# Aged versus young mouse femoral muscle lipids, positive ion mode

Femoral skeletal muscle from male C57BL/6J mice aged 112 weeks, which is old age for a laboratory mouse, was compared with that from 8-week-old young adults. Lipids were extracted in isopropanol and measured by reversed-phase LC-MS in positive ion mode, covering phosphatidylcholines, sphingomyelins, glycerolipids and acylcarnitines.

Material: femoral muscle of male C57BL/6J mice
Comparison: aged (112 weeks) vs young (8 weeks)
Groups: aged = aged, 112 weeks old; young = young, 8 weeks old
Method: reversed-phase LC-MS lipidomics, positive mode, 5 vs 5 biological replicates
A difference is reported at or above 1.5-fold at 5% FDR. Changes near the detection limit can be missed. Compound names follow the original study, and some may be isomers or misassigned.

Of 397 compounds tested, 21 were higher and 21 lower in “aged” than in “young”.

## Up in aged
PC 44:12  3.2-fold, q=0.001
PC 42:9  2.6-fold, q=0.0005
LPC O-18:2  2.5-fold, q=0.002
PC 42:8  2.5-fold, q=0.0003
PC 40:7  2.4-fold, q=0.0001
PC 42:10  2.4-fold, q=0.0005
PC 42:7  2.2-fold, q=0.0003
PC O-36:3  2.1-fold, q=0.0002
PC O-36:2  2-fold, q=0.003
PC 39:7  1.9-fold, q=0.007
PC O-34:2  1.9-fold, q=0.0002
TG 58:8  1.9-fold, q=0.04
PC 39:6  1.8-fold, q=0.0003
PC O-38:7  1.7-fold, q=0.0003
PC O-40:7  1.7-fold, q=0.01
PC 38:8  1.6-fold, q=0.0004
PC 38:7  1.6-fold, q=0.003
PC 35:0  1.5-fold, q=0.01
TG 54:3  1.5-fold, q=0.05
PC 37:6  1.5-fold, q=0.01
DG 40:7  1.5-fold, q=0.02

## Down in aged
GA1 24:0  2.9-fold, q=0.002
TG 52:1  2.3-fold, q=0.04
PC O-36:7  2.2-fold, q=0.005
CAR 18:0;O  2.2-fold, q=0.04
CAR 16:2;O  2.1-fold, q=0.02
DG 32:0  2.1-fold, q=0.002
PC 36:5  2.1-fold, q=0.0001
CAR 20:0  2-fold, q=0.04
PC 38:0  1.9-fold, q=0.02
LPC 20:5  1.9-fold, q=0.01
PC 35:5  1.9-fold, q=0.003
TG 50:1  1.8-fold, q=0.007
PC 36:4  1.8-fold, q=0.0001
CAR 14:0;O  1.7-fold, q=0.04
DG 34:0  1.6-fold, q=0.007
TG 48:1  1.6-fold, q=0.03
CAR 16:0;O  1.6-fold, q=0.04
PC 34:2  1.5-fold, q=0.005
PC O-34:0  1.5-fold, q=0.04
LPC 20:3  1.5-fold, q=0.02
TG 50:2  1.5-fold, q=0.04

Many of the lipids higher in old muscle are very long, highly unsaturated phosphatidylcholines such as PC 44:12, PC 42:9 and PC 40:7, along with several ether-linked PCs. Several hydroxylated acylcarnitines, including CAR 18:0;O and CAR 16:2;O, are lower in the aged animals. The old mice were also considerably heavier, so differences in triacylglycerols may partly reflect intramuscular fat.